**PKP2 [Pyruvate dehydrogenase (acetyl-transferring)] kinase 2, mitochondrial in Saccharomyces cerevisiae [P53170]**

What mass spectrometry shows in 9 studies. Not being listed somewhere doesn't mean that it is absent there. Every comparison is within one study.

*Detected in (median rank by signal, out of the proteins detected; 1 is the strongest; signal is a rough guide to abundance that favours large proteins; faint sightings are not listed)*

- cultured cells — #2400 of 3800 (7 studies, 1500 to 3100)

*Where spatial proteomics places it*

- mitochondrion — yeast cells

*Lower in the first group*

- Saccharomyces cerevisiae chemostat cultures at dilution rate 0.2 per hour; nitrogen limitation (C/N 30) vs carbon limitation: 1.4x (n=2)

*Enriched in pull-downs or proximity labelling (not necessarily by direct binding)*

- anti-FLAG pull-downs from Saccharomyces cerevisiae cells; FLAG-tagged Jlp2 pull-down vs HA-tagged Jlp2 control: 11x (n=4)